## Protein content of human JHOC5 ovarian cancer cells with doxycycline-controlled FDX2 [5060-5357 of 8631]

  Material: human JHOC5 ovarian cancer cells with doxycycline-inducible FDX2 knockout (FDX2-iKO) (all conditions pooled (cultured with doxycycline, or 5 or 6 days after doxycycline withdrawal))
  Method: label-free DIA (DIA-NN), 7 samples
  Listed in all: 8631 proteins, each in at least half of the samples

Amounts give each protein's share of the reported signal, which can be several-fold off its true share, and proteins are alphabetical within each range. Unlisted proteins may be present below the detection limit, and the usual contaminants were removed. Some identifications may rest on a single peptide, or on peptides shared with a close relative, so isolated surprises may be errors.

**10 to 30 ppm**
  ABHD2 Monoacylglycerol lipase ABHD2
  ADCY3 Adenylate cyclase type 3
  AGTRAP Type-1 angiotensin II receptor-associated protein
  AKAP11 A-kinase anchor protein 11
  ALG14 UDP-N-acetylglucosamine transferase subunit ALG14
  ANAPC4 Anaphase-promoting complex subunit 4
  ANAPC5 Anaphase-promoting complex subunit 5
  ANKRD27 Ankyrin repeat domain-containing protein 27
  ANKRD46 Ankyrin repeat domain-containing protein 46
  AP1G2 AP-1 complex subunit gamma-like 2
  APAF1 Apoptotic protease-activating factor 1
  APOBEC3B DNA dC->dU-editing enzyme APOBEC-3B
  ASB1 Ankyrin repeat and SOCS box protein 1
  ATE1 Arginyl-tRNA--protein transferase 1
  ATP11B Phospholipid-transporting ATPase IF
  ATP6V0A2 V-type proton ATPase 116 kDa subunit a 2
  ATP9A Probable phospholipid-transporting ATPase IIA
  ATRIP ATR-interacting protein
  ATXN7L3B Ataxin-7-like protein 3B
  AVL9 Late secretory pathway protein AVL9 homolog
  B3GALNT2 UDP-GalNAc:beta-1,3-N-acetylgalactosaminyltransferase 2
  B4GAT1 Beta-1,4-glucuronyltransferase 1
  BECN1 Beclin-1
  BIN3 Bridging integrator 3
  BLOC1S3 Biogenesis of lysosome-related organelles complex 1 subunit 3
  BRCA1 Breast cancer type 1 susceptibility protein
  BTRC F-box/WD repeat-containing protein 1A
  BUD23 18S rRNA (guanine-N(7))-methyltransferase
  C1GALT1C1 C1GALT1-specific chaperone 1
  C6orf120 UPF0669 protein C6orf120
  C7orf25 UPF0415 protein C7orf25
  CAPN7 Calpain-7
  CCDC167 Coiled-coil domain-containing protein 167
  CCDC97 Coiled-coil domain-containing protein 97
  CCNA2 Cyclin-A2
  CD99 CD99 antigen
  CDC26 Anaphase-promoting complex subunit CDC26
  CDC45 Cell division control protein 45 homolog
  CDCA3 Cell division cycle-associated protein 3
  CDCA5 Sororin
  CDK17 Cyclin-dependent kinase 17
  CDPF1 Cysteine-rich DPF motif domain-containing protein 1
  CDS1 Phosphatidate cytidylyltransferase 1
  CENPB Major centromere autoantigen B
  CENPM Centromere protein M
  CEP131 Centrosomal protein of 131 kDa
  CEP290 Centrosomal protein of 290 kDa
  CHML Rab proteins geranylgeranyltransferase component A 2
  CKAP2L Cytoskeleton-associated protein 2-like
  CLCN3 H(+)/Cl(-) exchange transporter 3
  CLEC16A Protein CLEC16A
  CLYBL Citramalyl-CoA lyase, mitochondrial
  CMBL Carboxymethylenebutenolidase homolog
  CNPY4 Protein canopy homolog 4
  COA4 Cytochrome c oxidase assembly factor 4 homolog, mitochondrial
  COL8A1 Collagen alpha-1(VIII) chain
  COMMD10 COMM domain-containing protein 10
  COQ4 Ubiquinone biosynthesis protein COQ4 homolog, mitochondrial
  CPT1A Carnitine O-palmitoyltransferase 1, liver isoform
  CRIM1 Cysteine-rich motor neuron 1 protein
  CROCC Rootletin
  CSNK1G3 Casein kinase I isoform gamma-3
  CTDSP1 Carboxy-terminal domain RNA polymerase II polypeptide A small phosphatase 1
  CUSTOS Protein CUSTOS
  DESI1 Desumoylating isopeptidase 1
  DHFR Dihydrofolate reductase
  DHX29 ATP-dependent RNA helicase DHX29
  DHX57 Putative ATP-dependent RNA helicase DHX57
  DNAJB14 DnaJ homolog subfamily B member 14
  DNAJC14 DnaJ homolog subfamily C member 14
  DNAJC16 DnaJ homolog subfamily C member 16
  DNMT3B DNA (cytosine-5)-methyltransferase 3B
  DOCK4 Dedicator of cytokinesis protein 4
  DOCK9 Dedicator of cytokinesis protein 9
  DSN1 Kinetochore-associated protein DSN1 homolog
  E2F4 Transcription factor E2F4
  EFNA5 Ephrin-A5
  EFR3A Protein EFR3 homolog A
  EHHADH Peroxisomal bifunctional enzyme
  EIF1AD Probable RNA-binding protein EIF1AD
  ELP6 Elongator complex protein 6
  EME1 Structure-specific endonuclease subunit EME1
  ERCC6L DNA excision repair protein ERCC-6-like
  ETS1 Protein C-ets-1
  EXOC6 Exocyst complex component 6
  EXOSC7 Exosome complex component RRP42
  FAM174B Membrane protein FAM174B
  FAM83G Protein FAM83G
  FBXO38 F-box only protein 38
  FBXW5 F-box/WD repeat-containing protein 5
  FDX1 Adrenodoxin, mitochondrial
  FKRP Ribitol 5-phosphate transferase FKRP
  FOXRED2 FAD-dependent oxidoreductase domain-containing protein 2
  FPGT Fucose-1-phosphate guanylyltransferase
  FYCO1 FYVE and coiled-coil domain-containing protein 1
  FZD6 Frizzled-6
  GABPA GA-binding protein alpha chain
  GAS2L3 GAS2-like protein 3
  GCC1 GRIP and coiled-coil domain-containing protein 1
  GFM2 Ribosome-releasing factor 2, mitochondrial
  GLB1 Beta-galactosidase
  GLE1 mRNA export factor GLE1
  GMEB1 Glucocorticoid modulatory element-binding protein 1
  GMEB2 Glucocorticoid modulatory element-binding protein 2
  GMPR GMP reductase 1
  GMPR2 GMP reductase 2
  GRAMD1A Protein Aster-A
  GRB14 Growth factor receptor-bound protein 14
  GRK2 Beta-adrenergic receptor kinase 1
  GRPEL2 GrpE protein homolog 2, mitochondrial
  GSE1 Genetic suppressor element 1
  GTF2H1 General transcription factor IIH subunit 1
  HACD1 Very-long-chain (3R)-3-hydroxyacyl-CoA dehydratase 1
  HAUS5 HAUS augmin-like complex subunit 5
  HEATR5A HEAT repeat-containing protein 5A
  HECTD1 E3 ubiquitin-protein ligase HECTD1
  HHAT Protein-cysteine N-palmitoyltransferase HHAT
  HPF1 Histone PARylation factor 1
  INPP5A Inositol polyphosphate-5-phosphatase A
  ITPK1 Inositol-tetrakisphosphate 1-kinase
  ITPRIPL2 Inositol 1,4,5-trisphosphate receptor-interacting protein-like 2
  JCAD Junctional cadherin 5-associated protein
  JMJD1C Probable JmjC domain-containing histone demethylation protein 2C
  JUN Transcription factor Jun
  KIF13B Kinesin-like protein KIF13B
  KIF16B Kinesin-like protein KIF16B
  KLHL14 Kelch-like protein 14
  LDB1 LIM domain-binding protein 1
  LGALS3 Galectin-3
  LRP4 Low-density lipoprotein receptor-related protein 4
  LRR1 Leucine-rich repeat protein 1
  LRRC8C Volume-regulated anion channel subunit LRRC8C
  LRRN4 Leucine-rich repeat neuronal protein 4
  MAD2L1BP MAD2L1-binding protein
  MAFG Transcription factor MafG
  MALT1 Mucosa-associated lymphoid tissue lymphoma translocation protein 1
  MARVELD2 MARVEL domain-containing protein 2
  MAZ Myc-associated zinc finger protein
  MB21D2 Nucleotidyltransferase MB21D2
  MBD1 Methyl-CpG-binding domain protein 1
  MBD3 Methyl-CpG-binding domain protein 3
  MBOAT1 Membrane-bound glycerophospholipid O-acyltransferase 1
  MECP2 Methyl-CpG-binding protein 2
  MED30 Mediator of RNA polymerase II transcription subunit 30
  MED4 Mediator of RNA polymerase II transcription subunit 4
  MERTK Tyrosine-protein kinase Mer
  METTL5 rRNA N(6)-adenosine-methyltransferase METTL5
  MFSD5 Molybdate-anion transporter
  MGAT4B Alpha-1,3-mannosyl-glycoprotein 4-beta-N-acetylglucosaminyltransferase B
  MIER1 Mesoderm induction early response protein 1
  MKKS Alternative protein MKKS
  MLYCD Malonyl-CoA decarboxylase, mitochondrial
  MMS22L Protein MMS22-like
  MPI Mannose-6-phosphate isomerase
  MRGBP MRG/MORF4L-binding protein
  MRPL30 Large ribosomal subunit protein uL30m
  MRPL51 Large ribosomal subunit protein mL51
  MSH3 DNA mismatch repair protein Msh3
  MSRB3 Methionine-R-sulfoxide reductase B3
  MSTO1 Protein misato homolog 1
  MTRR Methionine synthase reductase
  MYL6B Myosin light chain 6B
  MYLK Myosin light chain kinase, smooth muscle
  MYO10 Unconventional myosin-X
  NBR1 Next to BRCA1 gene 1 protein
  NDE1 Nuclear distribution protein nudE homolog 1
  NECTIN3 Nectin-3
  NEIL3 Endonuclease 8-like 3
  NEXN Nexilin
  NFKBIE NF-kappa-B inhibitor epsilon
  NHEJ1 Non-homologous end-joining factor 1
  NHLRC3 NHL repeat-containing protein 3
  NHS Actin remodeling regulator NHS
  NIPA1 Magnesium transporter NIPA1
  NME6 Nucleoside diphosphate kinase 6
  NMNAT1 Nicotinamide/nicotinic acid mononucleotide adenylyltransferase 1
  NMRAL1 NmrA-like family domain-containing protein 1
  NPRL2 GATOR1 complex protein NPRL2
  NSD1 Histone-lysine N-methyltransferase, H3 lysine-36 specific
  NSMCE3 Non-structural maintenance of chromosomes element 3 homolog
  NSRP1 Nuclear speckle splicing regulatory protein 1
  NTMT1 N-terminal Xaa-Pro-Lys N-methyltransferase 1
  NUF2 Kinetochore protein Nuf2
  OTUD4 OTU domain-containing protein 4
  OTULIN Ubiquitin thioesterase otulin
  OTULINL Inactive ubiquitin thioesterase OTULINL
  OXNAD1 Oxidoreductase NAD-binding domain-containing protein 1
  PAFAH2 Platelet-activating factor acetylhydrolase 2, cytoplasmic
  PALS2 Protein PALS2
  PANK2 Pantothenate kinase 2, mitochondrial
  PARP14 Protein mono-ADP-ribosyltransferase PARP14
  PARS2 Probable proline--tRNA ligase, mitochondrial
  PATZ1 POZ-, AT hook-, and zinc finger-containing protein 1
  PCNT Pericentrin
  PCTP Phosphatidylcholine transfer protein
  PDF Peptide deformylase, mitochondrial
  PHF10 PHD finger protein 10
  PIAS2 E3 SUMO-protein ligase PIAS2
  PIGB GPI alpha-1,2-mannosyltransferase 3
  PIK3R1 Phosphatidylinositol 3-kinase regulatory subunit alpha
  PIP4K2B Phosphatidylinositol 5-phosphate 4-kinase type-2 beta
  PIP4P2 Type 2 phosphatidylinositol 4,5-bisphosphate 4-phosphatase
  PKMYT1 Membrane-associated tyrosine- and threonine-specific cdc2-inhibitory kinase
  PNISR Arginine/serine-rich protein PNISR
  POLG2 DNA polymerase subunit gamma-2
  POLR3K DNA-directed RNA polymerase III subunit RPC10
  PPP1R12C Protein phosphatase 1 regulatory subunit 12C
  PPP4R3B Serine/threonine-protein phosphatase 4 regulatory subunit 3B
  PRPF18 Pre-mRNA-splicing factor 18
  PRPF39 Pre-mRNA-processing factor 39
  PTPRD Receptor-type tyrosine-protein phosphatase delta
  PYROXD1 Pyridine nucleotide-disulfide oxidoreductase domain-containing protein 1
  QNG1 Queuosine 5'-phosphate N-glycosylase/hydrolase
  RAB12 Ras-related protein Rab-12
  RAB19 Ras-related protein Rab-19
  RAB3IL1 Guanine nucleotide exchange factor for Rab-3A
  RABEP1 Rab GTPase-binding effector protein 1
  RABGAP1 Rab GTPase-activating protein 1
  RABGEF1 Rab5 GDP/GTP exchange factor
  RALGAPB Ral GTPase-activating protein subunit beta
  RBMS1 RNA-binding motif, single-stranded-interacting protein 1
  RDH13 Retinol dehydrogenase 13
  RGS20 Regulator of G-protein signaling 20
  RHBDD1 Rhomboid-related protein 4
  RHOT1 Mitochondrial Rho GTPase 1
  RIPOR1 Rho family-interacting cell polarization regulator 1
  RNASEH1 Ribonuclease H1
  RNFT1 E3 ubiquitin-protein ligase RNFT1
  RP9 Retinitis pigmentosa 9 protein
  RSPRY1 RING finger and SPRY domain-containing protein 1
  RWDD1 RWD domain-containing protein 1
  SCAMP1 Secretory carrier-associated membrane protein 1
  SCO1 Protein SCO1 homolog, mitochondrial
  SDE2 Splicing regulator SDE2
  SEC14L2 SEC14-like protein 2
  SGCE Epsilon-sarcoglycan
  SGTB Small glutamine-rich tetratricopeptide repeat-containing protein beta
  SH2D5 SH2 domain-containing protein 5
  SIPA1L3 Signal-induced proliferation-associated 1-like protein 3
  SLC12A6 Solute carrier family 12 member 6
  SLC12A9 Solute carrier family 12 member 9
  SLC23A2 Solute carrier family 23 member 2
  SLC38A9 Neutral amino acid transporter 9
  SLC39A1 Zinc transporter ZIP1
  SLC41A3 Solute carrier family 41 member 3
  SLFN11 Schlafen family member 11
  SLMAP Sarcolemmal membrane-associated protein
  SMARCAL1 SWI/SNF-related matrix-associated actin-dependent regulator of chromatin subfamily A-like protein 1
  SNF8 Vacuolar-sorting protein SNF8
  SORD Sorbitol dehydrogenase
  SPC24 Kinetochore protein Spc24
  SPIN1 Spindlin-1
  SRPK2 SRSF protein kinase 2
  STAP2 Signal-transducing adaptor protein 2
  STEAP2 Metalloreductase STEAP2
  TAF2 Transcription initiation factor TFIID subunit 2
  TARBP2 RISC-loading complex subunit TARBP2
  TAX1BP1 Tax1-binding protein 1
  TBC1D10B TBC1 domain family member 10B
  TBCK TBC domain-containing protein kinase-like protein
  TIMP1 Metalloproteinase inhibitor 1
  TMEM126B Complex I assembly factor TMEM126B, mitochondrial
  TMEM181 Transmembrane protein 181
  TMEM184C Transmembrane protein 184C
  TMEM201 Transmembrane protein 201
  TNPO2 Transportin-2
  TOLLIP Toll-interacting protein
  TPCN1 Two pore channel protein 1
  TRAPPC1 Trafficking protein particle complex subunit 1
  TRAPPC11 Trafficking protein particle complex subunit 11
  TRIAP1 TP53-regulated inhibitor of apoptosis 1
  TRIB3 Tribbles homolog 3
  TRIM65 E3 ubiquitin-protein ligase TRIM65
  TSPAN9 Tetraspanin-9
  TTC31 Tetratricopeptide repeat protein 31
  UBE2B Ubiquitin-conjugating enzyme E2 B
  UBE2H Ubiquitin-conjugating enzyme E2 H
  UBE2L6 Ubiquitin/ISG15-conjugating enzyme E2 L6
  USP32 Ubiquitin carboxyl-terminal hydrolase 32
  UTP23 rRNA-processing protein UTP23 homolog
  UTP3 Something about silencing protein 10
  UVRAG UV radiation resistance-associated gene protein
  UXT Protein UXT
  VAMP2 Vesicle-associated membrane protein 2
  VMP1 Vacuole membrane protein 1
  VPS13D Intermembrane lipid transfer protein VPS13D
  VPS26B Vacuolar protein sorting-associated protein 26B
  VPS8 Vacuolar protein sorting-associated protein 8 homolog
  WDR6 tRNA (34-2'-O)-methyltransferase regulator WDR6
  WDR89 WD repeat-containing protein 89
  XRCC3 DNA repair protein XRCC3
  ZBTB20 Zinc finger and BTB domain-containing protein 20
  ZC3H4 Zinc finger CCCH domain-containing protein 4
  ZDHHC7 Palmitoyltransferase ZDHHC7
  ZFAND1 AN1-type zinc finger protein 1
  ZFYVE21 Zinc finger FYVE domain-containing protein 21
  ZNF330 Zinc finger protein 330
  ZWILCH Protein zwilch homolog